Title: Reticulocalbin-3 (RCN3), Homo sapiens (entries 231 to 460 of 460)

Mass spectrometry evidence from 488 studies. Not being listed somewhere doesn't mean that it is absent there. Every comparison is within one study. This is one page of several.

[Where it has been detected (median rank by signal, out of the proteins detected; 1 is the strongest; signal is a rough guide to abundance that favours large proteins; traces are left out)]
left atrium: rank 2600 of 5300 (1 study)
cytotrophoblast progenitor cells: rank 1900 of 2900 (1 study)
HAP1 cells: rank 3100 of 7100 (7 studies, 1900 to 4200)
pheochromocytoma cells: rank 2300 of 3600 (1 study)
CaOV3 cells: rank 2800 of 5000 (1 study)
liver: rank 3000 of 5800 (4 studies, 730 to 4700)
pancreatic islets: rank 2800 of 5200 (2 studies, 2100 to 3600)
neuroblastoma cells: rank 2500 of 3800 (1 study)
pancreatic neuroendocrine neoplasm: rank 3300 of 7000 (1 study)
AMO-1 cells: rank 2900 of 5300 (1 study)
lung microvascular endothelial cells: rank 2800 of 4600 (1 study)
NLF cells: rank 2500 of 3600 (1 study)
stem cell-derived cardiomyocyte aggregates: rank 2600 of 4000 (1 study)
HFFF2 cells (Homo sapiens with Human betaherpesvirus 5): rank 3500 of 6800 (1 study)
SK-N-SH cells (Homo sapiens with Severe acute respiratory syndrome coronavirus 2): rank 2900 of 4600 (1 study)
medulloblastoma tumor: rank 3900 of 8300 (1 study)
pleura: rank 3200 of 5500 (1 study)
iPSC-derived cardiomyocyte differentiation culture: rank 2800 of 4400 (1 study)
embryonic stem cells: rank 3800 of 8000 (2 studies, 2900 to 4800)
induced pluripotent stem cells: rank 3600 of 7100 (7 studies, 1600 to 4600)
iPSC-derived myoblasts: rank 3300 of 5700 (1 study)
Burkitt lymphoma tumor: rank 3100 of 4900 (1 study)
right atrium: rank 3200 of 5200 (2 studies, 2800 to 3600)
hCMEC/D3 cells: rank 3300 of 5500 (2 studies, 1200 to 5400)
tumor: rank 3500 of 6200 (1 study)
transplanted colon organoids: rank 3600 of 6700 (1 study)
PSN1 cells: rank 4200 of 8900 (1 study)
exocrine pancreas: rank 3700 of 6700 (1 study)
GAMG cells: rank 3800 of 7000 (2 studies, 3100 to 4500)
dermal microvascular endothelial cells: rank 3700 of 6500 (1 study)
TIG-3 cells: rank 3700 of 6700 (1 study)
interventricular septum: rank 3400 of 5400 (1 study)
embryoid bodies: rank 4600 of 9500 (1 study)
SH-SY5Y cells: rank 3800 of 6400 (4 studies, 2700 to 6000)
testis: rank 3700 of 5700 (1 study)
SKOV3-IP1 cells: rank 3900 of 6300 (1 study)
MDA-MB-231 cells: rank 3800 of 6200 (10 studies, middle half 2700 to 4300)
LNCaP AI cells: rank 4100 of 6700 (1 study)
pancreatic cancer cells: rank 3900 of 6300 (1 study)
iPSC-derived cardiac cells: rank 4100 of 6800 (1 study)
GSC456 glioblastoma stem cells: rank 4300 of 7000 (1 study)
myocardium: rank 4000 of 6000 (1 study)
cardiac organoids: rank 4200 of 6600 (1 study)
peripheral blood AML blasts: rank 3900 of 5500 (1 study)
luminal progenitor cells: rank 4000 of 5800 (1 study)
LNCaP cells: rank 4600 of 7800 (2 studies, 4200 to 5100)
MDA-MB-468 cells: rank 5500 of 11000 (1 study)
iPSC-derived endothelial cells: rank 4300 of 6700 (1 study)
PANC-1 cells: rank 5000 of 8600 (1 study)
osteosarcoma cells: rank 4600 of 7100 (1 study)
skin tumor: rank 4400 of 6500 (1 study)
hESC-derived organoids: rank 4700 of 7200 (1 study)
cancer cell lines: rank 4800 of 7300 (1 study)
NCI-H929 cells: rank 5200 of 8500 (1 study)
iPSC-derived dopaminergic neurons: rank 5300 of 8800 (1 study)
LM2 cells: rank 4900 of 7400 (1 study)
NCI-H1975 cells: rank 5100 of 7900 (1 study)
gastric cancer cell lines: rank 5200 of 7500 (1 study)
cultured cancer cells: rank 5800 of 8300 (1 study)
lymphoma cell lines: rank 6200 of 9100 (1 study)
HEK293 cells: rank 7100 of 11000 (1 study)

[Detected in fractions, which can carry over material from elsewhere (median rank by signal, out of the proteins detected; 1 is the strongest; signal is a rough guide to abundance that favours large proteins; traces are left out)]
adipose-derived mesenchymal stromal cells, culture medium: rank 150 of 3700 (2 studies, 93 to 200)
fibroblasts, mitochondria: rank 130 of 2300 (1 study)
fibroblasts, mitochondria-enriched membranes: rank 160 of 3100 (1 study)
bone marrow mesenchymal stromal cells, culture medium: rank 100 of 1100 (2 studies, 68 to 130)
foreskin fibroblasts, cytoplasm: rank 270 of 5900 (1 study)
mesenchymal stromal cells, extracellular vesicles: rank 180 of 2200 (1 study)
engineered vascular tissue, soluble extract: rank 370 of 8100 (1 study)
stem cells from human exfoliated deciduous teeth, culture medium: rank 190 of 2100 (1 study)
pancreatic stellate cells, culture medium: rank 220 of 2100 (1 study)
fibroblasts, culture medium: rank 110 of 400 (1 study)
ASC52telo cells, extracellular vesicles: rank 330 of 3700 (1 study)
mesenchymal stem cells, culture medium: rank 170 of 950 (1 study)
dental pulp stem cells, culture medium: rank 280 of 2300 (1 study)
WI-26 fibroblasts, culture medium: rank 260 of 2000 (1 study)
cancer-associated fibroblasts, culture medium: rank 380 of 4100 (1 study)
adipocytes, culture medium: rank 250 of 1600 (1 study)
adipose-derived stem cells, culture medium: rank 170 of 700 (1 study)
endothelial cell-pericyte junctions, cell-cell junctions: rank 190 of 630 (1 study)
IMR-90 cells, soluble fraction: rank 650 of 7100 (1 study)
bone marrow mesenchymal stem cells, culture medium: rank 240 of 870 (1 study)
3D bone model, culture medium: rank 490 of 2300 (1 study)
engineered vascular tissue, ECM-enriched extract (guanidine): rank 1000 of 7800 (1 study)
virions (Human betaherpesvirus 5 with Homo sapiens): rank 680 of 2800 (1 study)
myotubes, culture medium: rank 650 of 2500 (1 study)
vascular smooth muscle cells, extracellular vesicles: rank 830 of 3900 (1 study)
NLF cells, plasma membrane: rank 1000 of 4300 (1 study)
fibroblasts, organelles: rank 1300 of 6700 (1 study)
fibroblasts, organelles (Homo sapiens with Murine respirovirus): rank 1300 of 6700 (1 study)
fibroblasts, nucleus (Homo sapiens with Murine respirovirus): rank 1400 of 6600 (1 study)
HUVEC, culture medium: rank 930 of 3100 (1 study)
fibroblasts, nucleus: rank 1400 of 6600 (1 study)

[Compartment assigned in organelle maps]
endoplasmic reticulum: MRC-5 cells, HFFF2 cells, fibroblasts, U2OS cells, liver, SGBS adipocytes

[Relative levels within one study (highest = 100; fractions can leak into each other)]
thyroid cancer cells 100, pleura cancer cell lines 72, bone cancer cell lines 34, endometrium cancer cell lines 17, down to biliary tract cancer cell lines 5
HBMEC/ciB cells crude membranes 100, HBMEC/ciB cells plasma membrane 68, hCMEC/D3 cells plasma membrane 4, hCMEC/D3 cells crude membranes 3
BT-549 cells 100, HCC1569 cells 82, HCC1187 cells 40, HCC1937 cells 34, down to SK-BR-3 cells 20
HCC1143 cells 100, MDA-MB-157 cells 88, HCC38 cells 24, CAL-51 cells 23, down to T47D cells 15
HCC2157 cells 100, BT-549 cells 45, HCC1937 cells 31, MDA-MB-231 cells 23, down to SUM185PE cells 18
hepatic stellate cells 100, liver sinusoidal endothelial cells 12, Kupffer cells 1
foreskin fibroblasts 100, induced pluripotent stem cells 7, embryoid bodies 4
foreskin fibroblasts 100, embryonic stem cells 30, embryoid bodies 25
foreskin fibroblasts 100, embryonic stem cells 25, embryoid bodies 21
RPMI-7951 cells 100, G-361 cells 71, A375 cells 11, SK-MEL-3 cells 3, down to SH-4 cells 1
foreskin fibroblasts 100, 2102Ep cells 34, embryonic stem cells 7
HUVEC 100, iPSC-derived endothelial cells 26, induced pluripotent stem cells 8
stromal vascular fraction 100, white adipose tissue 54, adipocytes 48
U2OS cells 100, RPE1 cells 4, HEK293T cells 4, HCT116 cells 2
LPS141 cells 100, BLM cells 52, NCI-H1975 cells 10, K562 cells 4, down to SK-MEL-2 cells 4
cancer-associated fibroblasts culture medium 100, colorectal cancer cell lines culture medium 24, lung cancer cell lines culture medium 20, pancreatic cancer cell lines culture medium 17
astrocytes 100, GIN31 cells 62, GIN8 cells 50
GIN31 cells membranes 100, astrocytes membranes 73, GIN8 cells membranes 30, GIN28 cells membranes 13
pancreatic stellate cells 100, PANC-1 and stellate cell co-culture 26
KURAMOCHI cells 100, ES-2 cells 96, OVSAHO cells 50, IGROV1 cells 41, down to A2780 cells 5
BT-549 cells 100, MDA-MB-231 cells 2, MCF10A cells 1
fractions of MDA-MB-231 cells: large extracellular vesicles 100, motile vesicles 32, blebbisomes 16, small extracellular vesicles 11

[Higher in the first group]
6 Gy irradiation (48 h) vs untreated, in PBRM1 knockout cells, in human 1BR3-hTERT immortalized fibroblasts: 1.5× (n=2)
gemcitabine (20 nM, 24 h) vs untreated, in human A375 melanoma cells: 2.3× (n=3)
gefitinib (48 h) vs untreated, both with BCL6 siRNA, in human A431 epidermoid carcinoma cells: 1.3× (n=3)
doxycycline-induced EWSR1-FLI1 knockdown vs untreated, in human A673 Ewing sarcoma cells with doxycycline-inducible EWSR1-FLI1 shRNA: 2.2× (n=3)
BT-549 triple-negative breast cancer cells vs non-tumorigenic MCF-10A cells, in human BT-549 breast cancer cells vs human MCF-10A breast epithelial cells: 77× (n=9)
development group (neonates and infants) vs children and adults, in brain microvessels isolated from post-mortem human cortex: 4.3× (n=10)
primary colorectal cancer tumour vs normal colon tissue, in formalin-fixed paraffin-embedded tissue from colorectal cancer patients: 2.3× (n=16)
colorectal cancer tumor vs adjacent normal tissue, in colon tissue from colorectal cancer patients: 1.8× (n=45)
colorectal cancer vs adenoma, in colorectal carcinoma tissue vs colorectal adenoma tissue: 4.5× (n=30)
STM METTL3 inhibitor vs DMSO, in cultured human cells: 1.4× (n=4)
invasive carcinoma vs FOXJ1-negative epithelium, in laser-microdissected epithelial cells from human fallopian tube lesions and high-grade serous carcinoma: 2× (n=6)
5 µM FRB44 vs untreated, in patient-derived GNS166 glioma stem cells cultured as adherent neural stem cell cultures: 3.2× (n=4)
5 µM FRB56 vs untreated, in patient-derived GNS166 glioma stem cells cultured as adherent neural stem cell cultures: 3.8× (n=4)
RSL3 vs vehicle (DMSO), in human HT-1080 fibrosarcoma cells: 1.4× (n=3)
replicative senescent vs proliferative, in NP-40-insoluble fraction of human IMR90 lung fibroblasts: 1.8× (n=4)
induced hepatocytes vs iPSCs, both control, in induced hepatocytes differentiated from human iPSCs in culture vs human induced pluripotent stem cells: 2.3× (n=5)
ATG12 knockout vs wild type, in human H9 embryonic stem cell-derived induced neurons at day 20 of differentiation: 1.6× (n=4)
iPSC-derived endothelial cells (day 21) vs undifferentiated iPSCs, in human iPSC-derived endothelial cells vs human induced pluripotent stem cells: 3.6× (n=3)
day 13 of differentiation vs day 0 iPSCs, in human Ff-I01 iPSCs differentiated into hepatocyte-like cells in 2D culture: 2.3× (n=3)
day 17 of differentiation vs day 0 iPSCs, in human Ff-I01 iPSCs differentiated into hepatocyte-like cells in 2D culture: 7.9× (n=2)
day 21 of differentiation vs day 0 iPSCs, in human Ff-I01 iPSCs differentiated into hepatocyte-like cells in 2D culture: 3.4× (n=3)
PMA vs untreated, in SNORD98-inactivated cells, in human K562 cells with SNORD98 gene inactivated: quantified only in SNORD98 KO PMA (n=4)
CDS2 knockout vs control sgRNA, in human K562 leukemia cells: 1.7× (n=4)
day 34 vs day 22 of differentiation, in kidney organoids differentiated from human induced pluripotent stem cells: 2.1× (n=3)
lung adenocarcinoma vs matched adjacent normal lung, in surgically resected lung tissue from lung adenocarcinoma patients: 2.1× (n=22)
lung tumor vs normal tumor-adjacent tissue, in lung tissue of non-small cell lung cancer patients: 3.3× (n=25)
palbociclib (7 days) vs DMSO, in serum-containing medium, in human MDA-MB-231 breast cancer cells: 1.6× (n=2)
palbociclib (7 days) vs DMSO, serum-free medium for the last 24 h, in human MDA-MB-231 breast cancer cells: 1.5× (n=3)
MDA-MB-231 triple-negative breast cancer cells vs non-tumorigenic MCF-10A cells, in human MDA-MB-231 breast cancer cells vs human MCF-10A breast epithelial cells: 1.8× (n=9)
IGF1 supplementation vs none, day 8 of differentiation, in primary human myotubes differentiated in culture from skeletal muscle myoblasts in serum-free medium: 1.9× (n=4)
RMC-7977 (168 h) vs DMSO, in human PANC-1 pancreatic cancer cells: 1.5× (n=3)
pancreatic ductal adenocarcinoma vs normal, in formalin-fixed paraffin-embedded pancreas tissue from people: 7.6× (n=9)
doxycycline-induced EWSR1-FLI1 knockdown vs untreated, in human POE Ewing sarcoma cells with doxycycline-inducible EWSR1-FLI1 shRNA: 1.6× (n=3)
olaparib plus abiraterone (24 h) vs untreated, in patient-derived organoids from metastatic prostate cancer (line B110L): 2.8× (n=2)
olaparib plus abiraterone vs olaparib alone (24 h), in patient-derived organoids from metastatic prostate cancer (line B110L): 1.6× (n=2)
10 µM TBBPA vs DMSO (8 days), in in vitro differentiated human SGBS adipocytes: 2.8× (n=4)
retinoic acid in 10% FBS for 6 days vs undifferentiated, in human SH-SY5Y neuroblastoma cells: 1.9× (n=3)
retinoic acid then retinoic acid plus TPA in 10% FBS for 6 days vs undifferentiated, in human SH-SY5Y neuroblastoma cells: 2.8× (n=3)
retinoic acid then retinoic acid plus TPA in 3% FBS for 6 days vs undifferentiated, in human SH-SY5Y neuroblastoma cells: 1.9× (n=3)
keloid scar vs adjacent normal skin, in normal skin tissue adjacent to keloid scars from patients: 5.7× (n=6)
CDS2 knockout vs control sgRNA, in human SK-MEL-2 melanoma cells: 2.2× (n=4)
500 nM decitabine vs untreated, in human SKOV3-IP1 ovarian cancer cells: 1.6× (n=3)
Sertoli cell only syndrome vs obstructive azoospermia with normal spermatogenesis, in formalin-fixed paraffin-embedded testis biopsies from men with azoospermia: 13× (n=9)
Semliki Forest virus infection vs mock, in human THP-1 cells: 3.6× (n=4)
fibroid vs myometrium, in uterine fibroid tissue from women undergoing surgery vs uterine myometrium tissue from women undergoing surgery for uterine fibroids: 1.4× (n=39)
severe obesity vs non-obese controls, in visceral abdominal adipose tissue of adults: 1.6× (n=16)
GRASP55 knockout vs wild type, in secreted proteins in culture medium of human WI-26 fibroblasts: 1.9× (n=4)
RAD23B siRNA vs non-targeting control siRNA, in etoposide-induced senescent cells, in human WI-38 fibroblasts made senescent by etoposide treatment: 1.5× (n=4)
aging vs control, in human WI-38 fibroblast cells: 3.5×

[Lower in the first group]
CR-1-31-B (10 nM, 36 h) vs DMSO, in human A375 melanoma cells: 1.7× (n=4)
adrenocortical tumour vs normal adrenal tissue, in adrenal gland tissue from children: 2.3× (n=32)
about 31-33 weeks vs about 20 weeks of gestation, in albumin-depleted amniotic fluid from pregnant women: 1.6× (n=7)
CHIR99021 vs untreated, in concentrated conditioned medium of human bone marrow-derived multipotent stromal cells cultured in serum-free medium: 1.6× (n=4)
cortical organoids (IDMA medium) vs undifferentiated iPSCs, in 10-week cortical organoids differentiated from human induced pluripotent stem cells vs human induced pluripotent stem cells (UCLiOO017-A-1 line): quantified only in iPSC (n=3)
rosiglitazone vs solvent control, in adipocytes differentiated in culture from stromal vascular fraction cells of human subcutaneous adipose tissue: 3× (n=7)
YRDC knockdown vs control knockdown, both in high threonine medium, in human GSC456 glioblastoma stem cells: 2× (n=4)
TM9SF2 knockdown vs non-targeting shRNA control, in human H460 lung cancer cells: 2× (n=3)
day 4 vs day 0 of neuronal differentiation, in H9 human embryonic stem cells differentiating into induced neurons by NGN2 induction: 2.1× (n=2)
day 6 vs day 0 of neuronal differentiation, in H9 human embryonic stem cells differentiating into induced neurons by NGN2 induction: 2.7× (n=2)
day 8 vs day 0 of neuronal differentiation, in H9 human embryonic stem cells differentiating into induced neurons by NGN2 induction: 2.1× (n=2)
day 10 vs day 0 of neuronal differentiation, in H9 human embryonic stem cells differentiating into induced neurons by NGN2 induction: 2.3× (n=2)
day 12 vs day 0 of neuronal differentiation, in H9 human embryonic stem cells differentiating into induced neurons by NGN2 induction: 1.9× (n=2)
day 14 of neuronal induction vs undifferentiated iPSCs, in human iPSC-derived cells carrying doxycycline-inducible NGN2, cultured feeder-free: quantified only in iPSC (n=3)
iPSC 201B7 vs parental dermal fibroblasts, in human induced pluripotent stem cells 201B7 vs human dermal fibroblasts HDF1388 in culture: 42× (n=3)
day 17 of differentiation vs day 0, in human induced pluripotent stem cells differentiated into keratinocytes in culture: quantified only in Day 0 (n=5)
day 9 of differentiation vs day 0 iPSCs, in human Ff-I01 iPSCs differentiated into hepatocyte-like cells in 2D culture: 2.5× (n=3)
day 11 of differentiation vs day 0 iPSCs, in human Ff-I01 iPSCs differentiated into hepatocyte-like cells in 2D culture: 1.7× (n=3)
erdafitinib-resistant vs parental, in human JMSU1 bladder cancer cells: 1.5× (n=3)
differentiation day 1 (24 h) vs proliferating myoblasts (day -1), in immortalized human KM155C25 skeletal muscle satellite cells: 1.3× (n=3)
differentiation day 2 (48 h) vs proliferating myoblasts (day -1), in immortalized human KM155C25 skeletal muscle satellite cells: 1.6× (n=3)
differentiation day 3 (72 h) vs proliferating myoblasts (day -1), in immortalized human KM155C25 skeletal muscle satellite cells: 1.9× (n=3)
differentiation day 4 (96 h) vs proliferating myoblasts (day -1), in immortalized human KM155C25 skeletal muscle satellite cells: 2× (n=3)
hepatocellular carcinoma vs intrahepatic cholangiocarcinoma on normal liver, in fresh-frozen tumour tissue from patients with liver or bile duct cancers: 3.2× (n=6)
10 nM R1881 vs ethanol vehicle, in human LNCaP cells grown in charcoal-stripped serum medium: 2.2× (n=3)
day 15 of differentiation vs day 0, wild type, in human LUHMES cells differentiated towards neurons in culture: 2.3× (n=3)
palbociclib (7 days) vs DMSO, in serum-free culture medium of human MDA-MB-231 breast cancer cells: 1.6× (n=3)
long-term zinc treatment vs untreated, in human PC-3 prostate cancer cells: 3.1× (n=3)
STAU1 knockdown vs control, in human RD embryonal rhabdomyosarcoma cells: 1.7× (n=3)
differentiated vs undifferentiated, wild type, in human SH-SY5Y neuroblastoma cells: 1.7× (n=3)
2 days after wounding vs 1 day after wounding, in full-thickness skin biopsies from leg wounds of healthy older adults: 1.5× (n=14)
leiomyosarcoma vs undifferentiated pleomorphic sarcoma, in formalin-fixed paraffin-embedded soft tissue sarcoma tumours from patients: 2.2× (n=10)
synovial sarcoma vs undifferentiated pleomorphic sarcoma, in formalin-fixed paraffin-embedded soft tissue sarcoma tumours from patients: 2× (n=8)
periprosthetic joint infection vs non-infectious arthroplasty failure, in sonicate fluid from arthroplasty components removed at revision surgery from people: 2.1× (n=24)
MZ1-resistant vs parental, in human SUM159 breast cancer cells: 2.6× (n=4)
TNF plus cycloheximide (4 h) vs before treatment, in culture supernatant of human THP-1 cells: 1.9× (n=4)
TNF plus cycloheximide (24 h) vs before treatment, in culture supernatant of human THP-1 cells: 5.1× (n=4)
BAP1 overexpression vs control, in trophoblast organoids derived from human trophoblast stem cells: 1.6× (n=3)

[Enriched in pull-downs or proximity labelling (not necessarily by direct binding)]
IFNAR1-TurboID vs Lyn11-GFP-TurboID, both with IFN-α2 for 60 min, in streptavidin pull-downs of biotinylated proteins from human MRC-5/hTERT lung fibroblasts expressing TurboID fusions: quantified only in IFNAR1 60 min (n=3)
biotin-labelled surface pull-down vs no-biotin control, in surface-biotinylated proteins from human NCH82 glioblastoma cells: quantified only in NCH82 biotin (n=3)
HA-NPHP4 S862N pull-down vs HA-GFP alone, in anti-HA pull-downs from human SK-N-BE2 neuroblastoma cells expressing HA-tagged proteins: quantified only in NPHP4 S862N (n=4)

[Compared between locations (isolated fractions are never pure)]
primary adipocytes vs stromal vascular fraction, in Homo sapiens: 2.1× lower (n=7)
anion exchange early peak vs protein extract, in guanidine-HCl extracts of thoracic aortic aneurysm tissue from patients: quantified only in AEX early peak (n=3)
anion exchange late peak vs early peak, in guanidine-HCl extracts of thoracic aortic aneurysm tissue from patients: 35× lower (n=3)
CAF secretome vs colorectal cancer cell secretome, in Homo sapiens culture medium: 4.3× higher (n=9)
cancer-associated fibroblasts vs cancer cell lines, in Homo sapiens: 120× higher (n=3)
embryonic stem cells vs foreskin fibroblasts, in Homo sapiens: 14× lower (n=3)
fibroblasts vs embryonic stem cells, in Homo sapiens: 10× higher (n=3)
fibroblastic focus vs adjacent alveoli, in Homo sapiens: quantified only in Fibroblastic focus (n=6)
fibroblasts vs iPSCs, in Homo sapiens: 15× higher (n=3)
foreskin fibroblasts vs H9 embryonic stem cells, in Homo sapiens: 3.3× higher (n=3)
foreskin fibroblasts vs HS980 embryonic stem cells, in Homo sapiens: 3.9× higher (n=3)
nuclear vs cytoplasmic fraction, mock-infected, in Homo sapiens foreskin fibroblasts: 6.2× lower (n=3)
plasma membrane vs crude membrane in HBMEC/ciB cells, in Homo sapiens HBMEC/ciB cells: 1.6× lower (n=3)
HBMEC/ciB vs hCMEC/D3 plasma membrane, in Homo sapiens plasma membrane: 16× higher (n=3)
immortalized HCMEC/D3 cells vs primary HBMVEC, in Homo sapiens: 43× lower (n=3)
hepatic stellate cells vs hepatocytes, in Homo sapiens: quantified only in Stellate cells (n=3)
HUVECs vs iPSCs, in Homo sapiens: 13× higher (n=3)
KURAMOCHI vs OVSAHO cells, in Homo sapiens: 1.8× higher (n=6)
KURAMOCHI vs NIHOVCAR3 cells, in Homo sapiens: quantified only in KURAMOCHI (n=6)
KURAMOCHI vs CAOV3 cells, in Homo sapiens: 4.7× higher (n=6)
MoVes vs small EVs, in extracellular vesicles from human MDA-MB-231 breast cancer cells: 3× higher (n=3)
stroma vs tumor epithelium, in Homo sapiens: 4.1× higher (n=15)
SCC-25 cells vs HSC-6 cells, in Homo sapiens: quantified only in SCC-25 (n=3)
subacromial bursa vs supraspinatus tendon, in Homo sapiens: 2× lower (n=7)
whole adipose tissue vs stromal vascular fraction, in Homo sapiens: 1.8× lower (n=7)